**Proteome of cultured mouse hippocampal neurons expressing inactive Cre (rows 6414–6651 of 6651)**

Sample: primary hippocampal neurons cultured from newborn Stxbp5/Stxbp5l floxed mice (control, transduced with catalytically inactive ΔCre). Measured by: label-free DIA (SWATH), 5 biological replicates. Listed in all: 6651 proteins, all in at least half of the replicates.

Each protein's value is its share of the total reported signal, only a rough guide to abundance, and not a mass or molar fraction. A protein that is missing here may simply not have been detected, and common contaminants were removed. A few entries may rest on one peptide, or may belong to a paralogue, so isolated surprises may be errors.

Rank	Gene	Protein id	Name	Abundance (ppm)
6414	Cnih2	O35089	Protein cornichon homolog 2	5.5
6415	Ppwd1	Q8CEC6	Peptidylprolyl isomerase domain and WD repeat-containing protein 1	5.5
6416	Kdm1b	Q8CIG3	Lysine-specific histone demethylase 1B	5.5
6417	Fbxo25	Q9D2Y6	F-box only protein 25	5.5
6418	Adat3	Q6PAT0	Probable inactive tRNA-specific adenosine deaminase-like protein 3	5.5
6419	Bbs9	Q811G0	Protein PTHB1	5.5
6420	Chga	P26339	Chromogranin-A	5.4
6421	Ddx28	Q9CWT6	Probable ATP-dependent RNA helicase DDX28	5.4
6422	Cdh6	P97326	Cadherin-6	5.4
6423	Haus8	Q99L00	HAUS augmin-like complex subunit 8	5.4
6424	Cemip2	Q5FWI3	Cell surface hyaluronidase	5.4
6425	Ccdc126	Q8BIS8	Coiled-coil domain-containing protein 126	5.4
6426	Reep5	Q60870	Receptor expression-enhancing protein 5	5.4
6427	Slc6a7	Q6PGE7	Sodium-dependent proline transporter	5.4
6428	Intu	Q059U7	Protein inturned	5.4
6429	Yjefn3	F6W8I0	YjeF N-terminal domain-containing protein 3	5.3
6430	Tepsin	Q3U3N6	AP-4 complex accessory subunit Tepsin	5.3
6431	Ints9	Q8K114	Integrator complex subunit 9	5.3
6432	Ppp4r3b	Q922R5	Serine/threonine-protein phosphatase 4 regulatory subunit 3B	5.3
6433	Unk	Q8BL48	RING finger protein unkempt homolog	5.3
6434	Kctd17	E0CYQ0	Potassium channel tetramerisation domain-containing 17	5.3
6435	Rnf181	Q9CY62	E3 ubiquitin-protein ligase RNF181	5.3
6436	Nifk	Q91VE6	MKI67 FHA domain-interacting nucleolar phosphoprotein	5.2
6437	Mcf2l	Q64096	Guanine nucleotide exchange factor DBS	5.2
6438	Mindy2	Q6PDI6	Ubiquitin carboxyl-terminal hydrolase MINDY-2	5.2
6439	Naf1	Q3UMQ8	H/ACA ribonucleoprotein complex non-core subunit NAF1	5.2
6440	Gxylt1	Q3UHH8	Glucoside xylosyltransferase 1	5.2
6441	Fam185a	Q7TPD2	Protein FAM185A	5.2
6442	Rnf213	E9Q555	E3 ubiquitin-protein ligase RNF213	5.2
6443	Tmem63c	Q8CBX0	Osmosensitive cation channel TMEM63C	5.2
6444	Ddx24	Q9ESV0	ATP-dependent RNA helicase DDX24	5.2
6445	Cry1/Cry2	P97784	Cryptochrome-1	5.2
6446	Frmpd4	A2AFR3	FERM and PDZ domain-containing protein 4	5.2
6447	Prmt9	Q3U3W5	Protein arginine N-methyltransferase 9	5.1
6448	Heatr5a	Q5PRF0	HEAT repeat-containing protein 5A	5.1
6449	R3hdm1	E9Q9Q2	R3H domain-containing 1	5.1
6450	Fam124a	D3Z5V4	Family with sequence similarity 124, member A	5.1
6451	Abcg4	Q91WA9	ATP-binding cassette subfamily G member 4	5.1
6452	Fah	P35505	Fumarylacetoacetase	5.1
6453	Ppp1r14b	Q62084	Protein phosphatase 1 regulatory subunit 14B	5
6454	Mrpl48	Q8JZS9	Large ribosomal subunit protein mL48	5
6455	Pcnx3	Q8VI59	Pecanex-like protein 3	5
6456	Exosc7	Q9D0M0	Exosome complex exonuclease RRP42	5
6457	B4galt1	P15535	Beta-1,4-galactosyltransferase 1	5
6458	Dimt1	Q9D0D4	Dimethyladenosine transferase	5
6459	Ehmt1	Q5DW34	Histone-lysine N-methyltransferase EHMT1	5
6460	Ranbp17/Xpo7	Q99NF8	Ran-binding protein 17	5
6461	Banp	Q8VBU8	Protein BANP	5
6462	Cdk20	Q9JHU3	Cyclin-dependent kinase 20	5
6463	Jph3	Q9ET77	Junctophilin-3	4.9
6464	Vps54	Q5SPW0	Vacuolar protein sorting-associated protein 54	4.9
6465	Nop9	Q8BMC4	Nucleolar protein 9	4.9
6466	Selenos	Q9BCZ4	Selenoprotein S	4.9
6467	Dop1a	Q8BL99	Protein DOP1A	4.9
6468	Spen	Q62504	Msx2-interacting protein	4.9
6469	Kdm6a/Uty	O70546	Lysine-specific demethylase 6A	4.9
6470	Sec61g	P60060	Protein transport protein Sec61 subunit gamma	4.9
6471	Usp16	Q99LG0	Ubiquitin carboxyl-terminal hydrolase 16	4.9
6472	Adss1	P28650	Adenylosuccinate synthetase isozyme 1	4.9
6473	Dyrk2	Q5U4C9	Dual specificity tyrosine-phosphorylation-regulated kinase 2	4.8
6474	Idua	P48441	Alpha-L-iduronidase	4.8
6475	Mrps18b	Q99N84	Small ribosomal subunit protein mS40	4.8
6476	S100b	P50114	Protein S100-B	4.8
6477	Map2k3	O09110	Dual specificity mitogen-activated protein kinase kinase 3	4.8
6478	Ccdc85a	Q5SP85	Coiled-coil domain-containing protein 85A	4.8
6479	Ciao2a	Q9DCL2	Cytosolic iron-sulfur assembly component 2A	4.8
6480	Mettl15	Q9DCL4	12S rRNA N(4)-cytidine methyltransferase METTL15	4.8
6481	Rab26	Q504M8	Ras-related protein Rab-26	4.7
6482	Mfsd9	Q8C0T7	Major facilitator superfamily domain-containing protein 9	4.7
6483	Extl3	Q9WVL6	Exostosin-like 3	4.7
6484	Ecrg4	Q99LS0	Augurin	4.7
6485	Sod3	O09164	Extracellular superoxide dismutase [Cu-Zn]	4.7
6486	Pygl/Pygm	Q9ET01	Glycogen phosphorylase, liver form	4.7
6487	Myo9b	Q9QY06	Unconventional myosin-IXb	4.7
6488	Slc41a3	Q921R8	Solute carrier family 41 member 3	4.7
6489	Gemin6	Q9CX53	Gem-associated protein 6	4.6
6490	Vav2	Q60992	Guanine nucleotide exchange factor VAV2	4.6
6491	Ccdc149	F6V035	Coiled-coil domain-containing 149	4.6
6492	Txlng	Q8BHN1	Gamma-taxilin	4.6
6493	Mettl1	Q9Z120	tRNA (guanine-N(7)-)-methyltransferase	4.6
6494	Atp13a2	Q9CTG6	Polyamine-transporting ATPase 13A2	4.6
6495	Maf1	Q9D0U6	Repressor of RNA polymerase III transcription MAF1 homolog	4.6
6496	Lrba	Q9ESE1	Lipopolysaccharide-responsive and beige-like anchor protein	4.6
6497	Mex3d	Q3UE17	RNA-binding protein MEX3D	4.6
6498	Grip2	G3XA20	Glutamate receptor-interacting protein 2	4.6
6499	Tmem161b	Q8C2L6	Transmembrane protein 161B	4.6
6500	Serpina3n	Q91WP6	Serine protease inhibitor A3N	4.6
6501	Rps29	P62274	Small ribosomal subunit protein uS14	4.6
6502	Gpr180	Q8BPS4	Integral membrane protein GPR180	4.6
6503	Ttc21a	Q8C0S4	Tetratricopeptide repeat protein 21A	4.5
6504	Col1a2	Q01149	Collagen alpha-2(I) chain	4.5
6505	Pold1	P52431	DNA polymerase delta catalytic subunit	4.5
6506	Tmem259	Q8CIV2	Membralin	4.5
6507	Cdk19/Cdk8	Q8BWD8	Cyclin-dependent kinase 19	4.5
6508	Fmo5	P97872	Flavin-containing monooxygenase 5	4.5
6509	Fv1	P70213	Friend virus susceptibility protein 1	4.5
6510	Grm2	Q14BI2	Metabotropic glutamate receptor 2	4.5
6511	Orc4	O88708	Origin recognition complex subunit 4	4.5
6512	Sptlc1	O35704	Serine palmitoyltransferase 1	4.4
6513	Pygo2	Q80V76	PHD-type domain-containing protein	4.4
6514	Dhx8	A2A4P0	ATP-dependent RNA helicase DHX8	4.4
6515	Fbxo44	Q8BK26	F-box only protein 44	4.4
6516	Pdpn	Q62011	Podoplanin	4.4
6517	Rit1	P70426	GTP-binding protein Rit1	4.4
6518	Iws1	Q8C1D8	Protein IWS1 homolog	4.4
6519	Gemin2	Q9CQQ4	Gem-associated protein 2	4.4
6520	Mafg	O54790	Transcription factor MafG	4.4
6521	Ggt5	Q9Z2A9	Glutathione hydrolase 5 proenzyme	4.4
6522	Dpf3	P58269	Zinc finger protein DPF3	4.4
6523	Slc25a14	Q9Z2B2	Brain mitochondrial carrier protein 1	4.3
6524	Ifit2	Q64112	Interferon-induced protein with tetratricopeptide repeats 2	4.3
6525	Arap2	Q8BZ05	Arf-GAP with Rho-GAP domain, ANK repeat and PH domain-containing protein 2	4.3
6526	Ybx2	Q9Z2C8	Y-box-binding protein 2	4.3
6527	Zc3h4	Q6ZPZ3	Zinc finger CCCH domain-containing protein 4	4.3
6528	Mfsd10	Q9D2V8	Major facilitator superfamily domain-containing protein 10	4.3
6529	Fzd7/Fzd2	Q61090	Frizzled-7	4.3
6530	Cables2	Q8K3M5	CDK5 and ABL1 enzyme substrate 2	4.3
6531	Sp3	O70494	Transcription factor Sp3	4.3
6532	P2rx4	Q9JJX6	P2X purinoceptor 4	4.3
6533	Slc36a4	Q8CH36	Neutral amino acid uniporter 4	4.2
6534	Utp6	Q8VCY6	U3 small nucleolar RNA-associated protein 6 homolog	4.2
6535	Esrra/Esrrb	O08580	Steroid hormone receptor ERR1	4.2
6536	Ints2	Q80UK8	Integrator complex subunit 2	4.1
6537	Ercc3	P49135	General transcription and DNA repair factor IIH helicase/translocase subunit XPB	4.1
6538	Sh2d3c	Q9QZS8	SH2 domain-containing protein 3C	4.1
6539	Taf15	Q8BQ46	TAF15 RNA polymerase II, TATA box binding protein (TBP)-associated factor	4.1
6540	Ogn	Q62000	Mimecan	4.1
6541	Zmat3	O54836	Zinc finger matrin-type protein 3	4.1
6542	Pxmp2	P42925	Peroxisomal membrane protein 2	4.1
6543	Polr2d	Q9D7M8	DNA-directed RNA polymerase II subunit RPB4	4
6544	Btbd9	Q8C726	BTB/POZ domain-containing protein 9	4
6545	Mctp1	E9PV86	Multiple C2 and transmembrane domain-containing protein 1	4
6546	Cibar1	Q8BP22	CBY1-interacting BAR domain-containing protein 1	4
6547	Cetn3	O35648	Centrin-3	4
6548	Atxn3	Q9CVD2	Ataxin-3	4
6549	Polr3h	Q9D2C6	DNA-directed RNA polymerase III subunit RPC8	4
6550	Cpm	Q80V42	Carboxypeptidase M	4
6551	Vamp8	O70404	Vesicle-associated membrane protein 8	3.9
6552	Eln	P54320	Elastin	3.9
6553	Cox17	P56394	Cytochrome c oxidase copper chaperone	3.9
6554	Cdk5r2	O35926	Cyclin-dependent kinase 5 activator 2	3.9
6555	Rps19bp1	Q8C6B9	Active regulator of SIRT1	3.9
6556	Gm1604b	Q3TRG0	Gene model 1604B, (NCBI)	3.9
6557	Mapkbp1	Q6NS57	Mitogen-activated protein kinase-binding protein 1	3.9
6558	Atp11b	Q6DFW5	Phospholipid-transporting ATPase IF	3.9
6559	Lzts3	A2AHG0	Leucine zipper putative tumor suppressor 3	3.8
6560	Mrtfa	Q8K4J6	Myocardin-related transcription factor A	3.8
6561	Rpp38	Q80UU2	Ribonuclease P protein subunit p38	3.8
6562	N4bp1	Q6A037	NEDD4-binding protein 1	3.7
6563	Gnat2	P50149	Guanine nucleotide-binding protein G(t) subunit alpha-2	3.7
6564	Ep400	Q8CHI8	E1A-binding protein p400	3.7
6565	Ints10	Q8K2A7	Integrator complex subunit 10	3.6
6566	Polr3b	P59470	DNA-directed RNA polymerase III subunit RPC2	3.6
6567	Samd9l	Q69Z37	Sterile alpha motif domain-containing protein 9-like	3.6
6568	Akap11	E9Q774	A kinase (PRKA) anchor protein 11	3.5
6569	Trpc4	Q9QUQ5	Short transient receptor potential channel 4	3.5
6570	Pcif1	P59114	mRNA (2'-O-methyladenosine-N(6)-)-methyltransferase	3.5
6571	Setd1a	E9PYH6	Histone-lysine N-methyltransferase SETD1A	3.5
6572	Rcbtb1	Q6NXM2	RCC1 and BTB domain-containing protein 1	3.5
6573	Pomt1	Q8R2R1	Protein O-mannosyl-transferase 1	3.5
6574	Adra2a	Q01338	Alpha-2A adrenergic receptor	3.5
6575	Camk1g	Q91VB2	Calcium/calmodulin-dependent protein kinase type 1G	3.4
6576	Cers1	P27545	Ceramide synthase 1	3.4
6577	Saal1	Q9D2C2	Protein SAAL1	3.4
6578	Tbc1d20	Q9D9I4	TBC1 domain family member 20	3.4
6579	Asb13	Q8VBX0	Ankyrin repeat and SOCS box protein 13	3.4
6580	Rab43	Q8CG50	Ras-related protein Rab-43	3.4
6581	Ddx59	Q9DBN9	Probable ATP-dependent RNA helicase DDX59	3.4
6582	Ctf1	Q60753	Cardiotrophin-1	3.4
6583	Rbbp6	P97868	E3 ubiquitin-protein ligase RBBP6	3.3
6584	MGI:2145422	Q91WD4	UPF0415 protein C7orf25 homolog	3.2
6585	Brd8	Q8R3B7	Bromodomain-containing protein 8	3.2
6586	Grm3	Q9QYS2	Metabotropic glutamate receptor 3	3.2
6587	mt-Co3	P00416	Cytochrome c oxidase subunit 3	3.2
6588	Ttc33	Q9D6K7	Tetratricopeptide repeat protein 33	3.2
6589	Malsu1	Q9CWV0	Mitochondrial assembly of ribosomal large subunit protein 1	3.1
6590	Fhl2	O70433	Four and a half LIM domains protein 2	3.1
6591	Kif13a	Q9EQW7	Kinesin-like protein KIF13A	3.1
6592	Kics2	Q6P1I3	KICSTOR subunit 2	3
6593	Drosha	Q5HZJ0	Ribonuclease 3	3
6594	Gpalpp1	Q69ZC8	GPALPP motifs-containing protein 1	3
6595	Znf830	Q8R1N0	Zinc finger protein 830	3
6596	Gxylt2	Q810K9	Glucoside xylosyltransferase 2	2.9
6597	Bnip3	O55003	BCL2/adenovirus E1B 19 kDa protein-interacting protein 3	2.9
6598	Znf281	Q99LI5	Zinc finger protein 281	2.9
6599	Rft1	Q8C3B8	Man(5)GlcNAc(2)-PP-dolichol translocation protein RFT1	2.9
6600	Usp20	Q8C6M1	Ubiquitin carboxyl-terminal hydrolase 20	2.9
6601	Met	P16056	Hepatocyte growth factor receptor	2.9
6602	Ccnd3	P30282	G1/S-specific cyclin-D3	2.8
6603	Traf1	P39428	TNF receptor-associated factor 1	2.8
6604	Adck5	Q80V03	Uncharacterized aarF domain-containing protein kinase 5	2.7
6605	Dcun1d5	Q9CXV9	DCN1-like protein 5	2.7
6606	Sgf29	Q9DA08	SAGA-associated factor 29	2.7
6607	Def8	Q99J78	Differentially expressed in FDCP 8	2.7
6608	Antxr2	Q6DFX2	Anthrax toxin receptor 2	2.6
6609	Stk16	O88697	Serine/threonine-protein kinase 16	2.6
6610	Stk36	Q69ZM6	Serine/threonine-protein kinase 36	2.5
6611	Hsd3b7	Q9EQC1	3 beta-hydroxysteroid dehydrogenase type 7	2.5
6612	Alg3	Q8K2A8	Dol-P-Man:Man(5)GlcNAc(2)-PP-Dol alpha-1,3-mannosyltransferase	2.5
6613	Lix1l	Q8BQ89	LIX1-like protein	2.4
6614	Rbm45	Q8BHN5	RNA-binding protein 45	2.4
6615	Nr2e1	Q64104	Nuclear receptor subfamily 2 group E member 1	2.4
6616	Cfap251	E9Q743	Cilia- and flagella-associated protein 251	2.4
6617	Itpr2	Q9Z329	Inositol 1,4,5-trisphosphate-gated calcium channel ITPR2	2.4
6618	Kin	Q8K339	DNA/RNA-binding protein KIN17	2.4
6619	Mtmr14	Q8VEL2	Phosphatidylinositol-3,5-bisphosphate 3-phosphatase MTMR14	2.3
6620	Taf6	Q62311	Transcription initiation factor TFIID subunit 6	2.3
6621	Camta1/Camta2	A2A891	Calmodulin-binding transcription activator 1	2.3
6622	Unc79	Q0KK59	Protein unc-79 homolog	2.2
6623	Mmp8	O70138	Neutrophil collagenase	2.2
6624	Csf1	P07141	Macrophage colony-stimulating factor 1	2.2
6625	Taf5	Q8C092	Transcription initiation factor TFIID subunit 5	2.2
6626	Smarcad1	Q04692	SWI/SNF-related matrix-associated actin-dependent regulator of chromatin subfamily A containing DEAD/H box 1	2.2
6627	Nyap2	Q8BM65	Neuronal tyrosine-phosphorylated phosphoinositide-3-kinase adapter 2	2.1
6628	Npr3	P70180	Atrial natriuretic peptide receptor 3	2
6629	Zfyve27	Q3TXX3	Protrudin	2
6630	Tbc1d25	A1A5B6	TBC1 domain family member 25	1.9
6631	Lmln	Q8BMN4	Leishmanolysin-like peptidase	1.9
6632	Mlx	O08609	Max-like protein X	1.8
6633	Ccdc85c	E9Q6B2	Coiled-coil domain-containing protein 85C	1.8
6634	Atad2b	E9Q166	Bromo domain-containing protein	1.8
6635	Wac	Q924H7	WW domain-containing adapter protein with coiled-coil	1.7
6636	Scd2/Scd1/Scd4/…	P13011	Stearoyl-CoA desaturase 2	1.7
6637	Guf1	Q8C3X4	Translation factor Guf1, mitochondrial	1.7
6638	Phc3/Phc2	Q8CHP6	Polyhomeotic-like protein 3	1.7
6639	Tmem198	Q8BG75	Transmembrane protein 198	1.6
6640	Fggy	A2AJL3	FGGY carbohydrate kinase domain-containing protein	1.6
6641	Med12	A2AGH6	Mediator of RNA polymerase II transcription subunit 12	1.5
6642	Tut1	Q8R3F9	Speckle targeted PIP5K1A-regulated poly(A) polymerase	1.5
6643	Kcnj3	P63250	G protein-activated inward rectifier potassium channel 1	1.2
6644	Nsmaf	O35242	Protein FAN	1.1
6645	Gtpbp10	Q8K013	GTP-binding protein 10	1.1
6646	Prpf18	Q8BM39	Pre-mRNA-splicing factor 18	0.89
6647	Psmb9	P28076	Proteasome subunit beta type-9	0.82
6648	Shc2	Q8BMC3	SHC-transforming protein 2	0.8
6649	Pdss2	Q33DR3	All trans-polyprenyl-diphosphate synthase PDSS2	0.64
6650	Lyst	P97412	Lysosomal-trafficking regulator	0.53
6651	Klhl8	P59280	Kelch-like protein 8	0.35